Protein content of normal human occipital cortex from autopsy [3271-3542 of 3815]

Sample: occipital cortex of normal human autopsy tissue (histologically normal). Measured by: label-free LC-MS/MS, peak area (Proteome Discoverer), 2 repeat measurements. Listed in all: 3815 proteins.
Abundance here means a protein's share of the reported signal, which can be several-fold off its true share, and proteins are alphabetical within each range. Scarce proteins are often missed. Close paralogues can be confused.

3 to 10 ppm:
gene	accession	protein
AAMDC	Q9H7C9	Mth938 domain-containing protein
ABCB7	O75027	Iron-sulfur clusters transporter ABCB7, mitochondrial
ABCC6	O95255	ATP-binding cassette sub-family C member 6
ACBD5	Q5T8D3	Acyl-CoA-binding domain-containing protein 5
ADK	P55263	Adenosine kinase
AFG1L	Q8WV93	AFG1-like ATPase
ALS2	Q96Q42	Alsin
ANKRD50	Q9ULJ7	Ankyrin repeat domain-containing protein 50
ARHGAP23	Q9P227	Rho GTPase-activating protein 23
ARPC1B	O15143	Actin-related protein 2/3 complex subunit 1B
ASTN2	O75129	Astrotactin-2
ATP8A2	Q9NTI2	Phospholipid-transporting ATPase IB
ATXN2L	Q8WWM7	Ataxin-2-like protein
BECN1	Q14457	Beclin-1
CAPN5	O15484	Calpain-5
CARMIL1	Q5VZK9	F-actin-uncapping protein LRRC16A
CBLB	Q13191	E3 ubiquitin-protein ligase CBL-B
CCDC47	Q96A33	PAT complex subunit CCDC47
CCZ1B	P86790	Vacuolar fusion protein CCZ1 homolog B
CERS1	P27544	Ceramide synthase 1
CLEC16A	Q2KHT3	Protein CLEC16A
CNNM1	Q9NRU3	Metal transporter CNNM1
COMMD2	Q86X83	COMM domain-containing protein 2
COMMD4	Q9H0A8	COMM domain-containing protein 4
COMTD1	Q86VU5	Catechol O-methyltransferase domain-containing protein 1
COQ10A	Q96MF6	Coenzyme Q-binding protein COQ10 homolog A, mitochondrial
COQ10B	Q9H8M1	Coenzyme Q-binding protein COQ10 homolog B, mitochondrial
CRELD1	Q96HD1	Protein disulfide isomerase CRELD1
CRTC1	Q6UUV9	CREB-regulated transcription coactivator 1
DHX36	Q9H2U1	ATP-dependent DNA/RNA helicase DHX36
DIAPH1	O60610	Protein diaphanous homolog 1
DNAJC13	O75165	DnaJ homolog subfamily C member 13
DNAJC7	Q99615	DnaJ homolog subfamily C member 7
DOCK5	Q9H7D0	Dedicator of cytokinesis protein 5
DRAP1	Q14919	Dr1-associated corepressor
ECI1	P42126	Enoyl-CoA delta isomerase 1, mitochondrial
EHBP1	Q8NDI1	EH domain-binding protein 1
EIF3M	Q7L2H7	Eukaryotic translation initiation factor 3 subunit M
EXOC1	Q9NV70	Exocyst complex component 1
FAM171B	Q6P995	Protein FAM171B
FAM234B	A2RU67	Protein FAM234B
FBXL20	Q96IG2	F-box/LRR-repeat protein 20
FDX2	Q6P4F2	Ferredoxin-2, mitochondrial
FGF1	P05230	Fibroblast growth factor 1
FHIP2A	Q5W0V3	FHF complex subunit HOOK interacting protein 2A
FMR1	Q06787	Fragile X messenger ribonucleoprotein 1
FRY	Q5TBA9	Protein furry homolog
FTH1	P02794	Ferritin heavy chain
FTO	Q9C0B1	Alpha-ketoglutarate-dependent dioxygenase FTO
FXR2	P51116	RNA-binding protein FXR2
GBP7	Q8N8V2	Guanylate-binding protein 7
GFOD1	Q9NXC2	Glucose-fructose oxidoreductase domain-containing protein 1
GGT1	P19440	Glutathione hydrolase 1 proenzyme
GOLGA3	Q08378	Golgin subfamily A member 3
GPCPD1	Q9NPB8	Glycerophosphocholine phosphodiesterase GPCPD1
GRIN2A	Q12879	Glutamate receptor ionotropic, NMDA 2A
GRM1	Q13255	Metabotropic glutamate receptor 1
GUF1	Q8N442	Translation factor GUF1, mitochondrial
HAX1	O00165	HCLS1-associated protein X-1
HECW2	Q9P2P5	E3 ubiquitin-protein ligase HECW2
HLA-B	P01889	HLA class I histocompatibility antigen, B alpha chain
HLA-E	P13747	HLA class I histocompatibility antigen, alpha chain E
HMGN2	P05204	Non-histone chromosomal protein HMG-17
HNMT	P50135	Histamine N-methyltransferase
HOMER3	Q9NSC5	Homer protein homolog 3
IGSF1	Q8N6C5	Immunoglobulin superfamily member 1
INPP5J	Q15735	Phosphatidylinositol 4,5-bisphosphate 5-phosphatase A
ITGA2	P17301	Integrin alpha-2
KIF17	Q9P2E2	Kinesin-like protein KIF17
KIF3A	Q9Y496	Kinesin-like protein KIF3A
KIF3B	O15066	Kinesin-like protein KIF3B
L3HYPDH	Q96EM0	Trans-3-hydroxy-L-proline dehydratase
LRIG1	Q96JA1	Leucine-rich repeats and immunoglobulin-like domains protein 1
LRRC14	Q15048	Leucine-rich repeat-containing protein 14
LZIC	Q8WZA0	Protein LZIC
MAN2C1	Q9NTJ4	Alpha-mannosidase 2C1
MAP3K7	O43318	Mitogen-activated protein kinase kinase kinase 7
MICU3	Q86XE3	Calcium uptake protein 3, mitochondrial
MPC2	O95563	Mitochondrial pyruvate carrier 2
MRGPRF	Q96AM1	Mas-related G-protein coupled receptor member F
MRPL49	Q13405	Large ribosomal subunit protein mL49
MTCL1	Q9Y4B5	Microtubule cross-linking factor 1
MUC12	Q9UKN1	Mucin-12
NAPRT	Q6XQN6	Nicotinate phosphoribosyltransferase
NDEL1	Q9GZM8	Nuclear distribution protein nudE-like 1
NDUFAF5	Q5TEU4	Arginine-hydroxylase NDUFAF5, mitochondrial
NECAP2	Q9NVZ3	Adaptin ear-binding coat-associated protein 2
NR6A1	Q15406	Nuclear receptor subfamily 6 group A member 1
NT5C1A	Q9BXI3	Cytosolic 5'-nucleotidase 1A
NUAK1	O60285	NUAK family SNF1-like kinase 1
NUCKS1	Q9H1E3	Nuclear ubiquitous casein and cyclin-dependent kinase substrate 1
NUP188	Q5SRE5	Nucleoporin NUP188
NUP205	Q92621	Nuclear pore complex protein Nup205
PDF	Q9HBH1	Peptide deformylase, mitochondrial
PDP1	Q9P0J1	[Pyruvate dehydrogenase [acetyl-transferring]]-phosphatase 1, mitochondrial
PHKA1	P46020	Phosphorylase b kinase regulatory subunit alpha, skeletal muscle isoform
PITPNM1	O00562	Membrane-associated phosphatidylinositol transfer protein 1
PITPNM3	Q9BZ71	Membrane-associated phosphatidylinositol transfer protein 3
PPIE	Q9UNP9	Peptidyl-prolyl cis-trans isomerase E
PPP1R12A	O14974	Protein phosphatase 1 regulatory subunit 12A
PRMT8	Q9NR22	Protein arginine N-methyltransferase 8
PRPF40A	O75400	Pre-mRNA-processing factor 40 homolog A
RASGRF1	Q13972	Ras-specific guanine nucleotide-releasing factor 1
RECQL	P46063	ATP-dependent DNA helicase Q1
RNF170	Q96K19	E3 ubiquitin-protein ligase RNF170
RPL35A	P18077	Large ribosomal subunit protein eL33
RPS6KA5	O75582	Ribosomal protein S6 kinase alpha-5
RRM2B	Q7LG56	Ribonucleoside-diphosphate reductase subunit M2 B
RSL1D1	O76021	Ribosomal L1 domain-containing protein 1
SCLY	Q96I15	Selenocysteine lyase
SCRIB	Q14160	Protein scribble homolog
SCRN3	Q0VDG4	Secernin-3
SDF2L1	Q9HCN8	Stromal cell-derived factor 2-like protein 1
SEL1L	Q9UBV2	Protein sel-1 homolog 1
SELENOO	Q9BVL4	Protein adenylyltransferase SelO, mitochondrial
SEMA4C	Q9C0C4	Semaphorin-4C
SKIC3	Q6PGP7	Superkiller complex protein 3
SLC25A29	Q8N8R3	Mitochondrial basic amino acids transporter
SNRPA1	P09661	U2 small nuclear ribonucleoprotein A'
SNTB1	Q13884	Beta-1-syntrophin
SNX18	Q96RF0	Sorting nexin-18
SRP54	P61011	Signal recognition particle subunit SRP54
STN1	Q9H668	CST complex subunit STN1
STX5	Q13190	Syntaxin-5
SYNE2	Q8WXH0	Nesprin-2
SYT7	O43581	Synaptotagmin-7
TBR1	Q16650	T-box brain protein 1
TBRG4	Q969Z0	FAST kinase domain-containing protein 4
TECPR2	O15040	Tectonin beta-propeller repeat-containing protein 2
THNSL1	Q8IYQ7	Threonine synthase-like 1
TIAM1	Q13009	Rho guanine nucleotide exchange factor TIAM1
TJP2	Q9UDY2	Tight junction protein 2
TMEM132A	Q24JP5	Transmembrane protein 132A
TMEM163	Q8TC26	Transmembrane protein 163
TPGS1	Q6ZTW0	Tubulin polyglutamylase complex subunit 1
TRAPPC11	Q7Z392	Trafficking protein particle complex subunit 11
TRAPPC3	O43617	Trafficking protein particle complex subunit 3
TRIM21	P19474	E3 ubiquitin-protein ligase TRIM21
TSPAN15	O95858	Tetraspanin-15
TUBGCP3	Q96CW5	Gamma-tubulin complex component 3
UBAC1	Q9BSL1	Ubiquitin-associated domain-containing protein 1
USP10	Q14694	Ubiquitin carboxyl-terminal hydrolase 10
USP39	Q53GS9	Ubiquitin carboxyl-terminal hydrolase 39
VPS35L	Q7Z3J2	VPS35 endosomal protein-sorting factor-like
VPS41	P49754	Vacuolar protein sorting-associated protein 41 homolog
WASHC4	Q2M389	WASH complex subunit 4
WDR91	A4D1P6	WD repeat-containing protein 91
ZC3H15	Q8WU90	Zinc finger CCCH domain-containing protein 15
ZFAND2B	Q8WV99	AN1-type zinc finger protein 2B
ZFYVE1	Q9HBF4	Zinc finger FYVE domain-containing protein 1
ZMPSTE24	O75844	CAAX prenyl protease 1 homolog
ZRANB3	Q5FWF4	DNA annealing helicase and endonuclease ZRANB3

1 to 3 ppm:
gene_name	accession	description
AAMP	Q13685	Angio-associated migratory cell protein
ACBD3	Q9H3P7	Golgi resident protein GCP60
ACSS2	Q9NR19	Acetyl-coenzyme A synthetase, cytoplasmic
ADGRV1	Q8WXG9	Adhesion G-protein coupled receptor V1
ADRM1	Q16186	Proteasomal ubiquitin receptor ADRM1
AHDC1	Q5TGY3	Transcription factor Gibbin
AKAP9	Q99996	A-kinase anchor protein 9
AKTIP	Q9H8T0	AKT-interacting protein
APBA1	Q02410	Amyloid-beta A4 precursor protein-binding family A member 1
ARL6	Q9H0F7	ADP-ribosylation factor-like protein 6
ASMTL	O95671	Probable bifunctional dTTP/UTP pyrophosphatase/methyltransferase protein
ATE1	O95260	Arginyl-tRNA--protein transferase 1
ATP13A1	Q9HD20	Endoplasmic reticulum transmembrane helix translocase
BCAS2	O75934	Pre-mRNA-splicing factor SPF27
BZW1	Q7L1Q6	eIF5-mimic protein 2
C2orf88	Q9BSF0	Small membrane A-kinase anchor protein
CCDC93	Q567U6	Coiled-coil domain-containing protein 93
CDC42BPA	Q5VT25	Serine/threonine-protein kinase MRCK alpha
CDV3	Q9UKY7	Protein CDV3 homolog
CFH	P08603	Complement factor H
CHMP6	Q96FZ7	Charged multivesicular body protein 6
CLSTN3	Q9BQT9	Calsyntenin-3
CNNM3	Q8NE01	Metal transporter CNNM3
CNOT9	Q92600	CCR4-NOT transcription complex subunit 9
CPSF7	Q8N684	Cleavage and polyadenylation specificity factor subunit 7
CSTF2T	Q9H0L4	Cleavage stimulation factor subunit 2 tau variant
DGKQ	P52824	Diacylglycerol kinase theta
DNLZ	Q5SXM8	DNL-type zinc finger protein
DPY30	Q9C005	Protein dpy-30 homolog
ENAH	Q8N8S7	Protein enabled homolog
ERC2	O15083	ERC protein 2
F11R	Q9Y624	Junctional adhesion molecule A
FBXO22	Q8NEZ5	F-box only protein 22
FNTB	P49356	Protein farnesyltransferase subunit beta
GAR1	Q9NY12	H/ACA ribonucleoprotein complex subunit 1
GLG1	Q92896	Golgi apparatus protein 1
GLMN	Q92990	Glomulin
GPR89A	B7ZAQ6	Golgi pH regulator A
GRIK2	Q13002	Glutamate receptor ionotropic, kainate 2
GRSF1	Q12849	G-rich sequence factor 1
HDLBP	Q00341	Vigilin
HERC4	Q5GLZ8	Probable E3 ubiquitin-protein ligase HERC4
HIP1	O00291	Huntingtin-interacting protein 1
HMBS	P08397	Porphobilinogen deaminase
HOMER2	Q9NSB8	Homer protein homolog 2
HSBP1	O75506	Heat shock factor-binding protein 1
HSPB8	Q9UJY1	Heat shock protein beta-8
ITGAM	P11215	Integrin alpha-M
ITGB2	P05107	Integrin beta-2
JAGN1	Q8N5M9	Protein jagunal homolog 1
KNTC1	P50748	Kinetochore-associated protein 1
LPCAT1	Q8NF37	Lysophosphatidylcholine acyltransferase 1
LRRK2	Q5S007	Leucine-rich repeat serine/threonine-protein kinase 2
LRSAM1	Q6UWE0	E3 ubiquitin-protein ligase LRSAM1
LUC7L3	O95232	Luc7-like protein 3
LZTS1	Q9Y250	Leucine zipper putative tumor suppressor 1
MIOS	Q9NXC5	GATOR2 complex protein MIOS
MRPL16	Q9NX20	Large ribosomal subunit protein uL16m
MTMR12	Q9C0I1	Myotubularin-related protein 12
MZT2B	Q6NZ67	Mitotic-spindle organizing protein 2B
NME7	Q9Y5B8	Nucleoside diphosphate kinase homolog 7
NONO	Q15233	Non-POU domain-containing octamer-binding protein
NOP9	Q86U38	Nucleolar protein 9
NPDC1	Q9NQX5	Neural proliferation differentiation and control protein 1
NUP210	Q8TEM1	Nuclear pore membrane glycoprotein 210
OXA1L	Q15070	Mitochondrial inner membrane protein OXA1L
P2RX2	Q9UBL9	P2X purinoceptor 2
PABPN1	Q86U42	Polyadenylate-binding protein 2
PARS2	Q7L3T8	Probable proline--tRNA ligase, mitochondrial
PDE12	Q6L8Q7	2',5'-phosphodiesterase 12
PDE4D	Q08499	3',5'-cyclic-AMP phosphodiesterase 4D
PGAM5	Q96HS1	Serine/threonine-protein phosphatase PGAM5, mitochondrial
PIGT	Q969N2	GPI-anchor transamidase component PIGT
PIK3CB	P42338	Phosphatidylinositol 4,5-bisphosphate 3-kinase catalytic subunit beta isoform
PIP4P2	Q8N4L2	Type 2 phosphatidylinositol 4,5-bisphosphate 4-phosphatase
PITPNC1	Q9UKF7	Cytoplasmic phosphatidylinositol transfer protein 1
PLBD2	Q8NHP8	Putative phospholipase B-like 2
PLEKHA5	Q9HAU0	Pleckstrin homology domain-containing family A member 5
PLEKHA6	Q9Y2H5	Pleckstrin homology domain-containing family A member 6
PNMA8B	Q9ULN7	Paraneoplastic antigen-like protein 8B
POLR3D	P05423	DNA-directed RNA polymerase III subunit RPC4
POMGNT2	Q8NAT1	Protein O-linked-mannose beta-1,4-N-acetylglucosaminyltransferase 2
PPP1R3F	Q6ZSY5	Protein phosphatase 1 regulatory subunit 3F
PPP4C	P60510	Serine/threonine-protein phosphatase 4 catalytic subunit
PSD	A5PKW4	PH and SEC7 domain-containing protein 1
RBM4	Q9BWF3	RNA-binding protein 4
RBSN	Q9H1K0	Rabenosyn-5
RER1	O15258	Protein RER1
RMC1	Q96DM3	Regulator of MON1-CCZ1 complex
RMDN3	Q96TC7	Regulator of microtubule dynamics protein 3
RRAGC	Q9HB90	Ras-related GTP-binding protein C
RTN4RL2	Q86UN3	Reticulon-4 receptor-like 2
RUNDC3B	Q96NL0	RUN domain-containing protein 3B
SERPIND1	P05546	Heparin cofactor 2
SH2D5	Q6ZV89	SH2 domain-containing protein 5
SLC12A9	Q9BXP2	Solute carrier family 12 member 9
SNX17	Q15036	Sorting nexin-17
SORBS3	O60504	Vinexin
SPOCD1	Q6ZMY3	SPOC domain-containing protein 1
STK25	O00506	Serine/threonine-protein kinase 25
TBC1D7	Q9P0N9	TBC1 domain family member 7
TCF25	Q9BQ70	Ribosome quality control complex subunit TCF25
TIAL1	Q01085	Nucleolysin TIAR
TK2	O00142	Thymidine kinase 2, mitochondrial
TMEM121B	Q9BXQ6	Transmembrane protein 121B
TP53RK	Q96S44	EKC/KEOPS complex subunit TP53RK
TRAPPC12	Q8WVT3	Trafficking protein particle complex subunit 12
TRIM32	Q13049	E3 ubiquitin-protein ligase TRIM32
U2AF1	Q01081	Splicing factor U2AF 35 kDa subunit
UAP1	Q16222	UDP-N-acetylhexosamine pyrophosphorylase
UBE2L6	O14933	Ubiquitin/ISG15-conjugating enzyme E2 L6
UNC13B	O14795	Protein unc-13 homolog B
UNK	Q9C0B0	RING finger protein unkempt homolog
UVSSA	Q2YD98	UV-stimulated scaffold protein A
VWF	P04275	von Willebrand factor
WDR48	Q8TAF3	WD repeat-containing protein 48
WDR77	Q9BQA1	Methylosome protein WDR77
YBX1	P67809	Y-box-binding protein 1
ZDHHC5	Q9C0B5	Palmitoyltransferase ZDHHC5
ZNF428	Q96B54	Zinc finger protein 428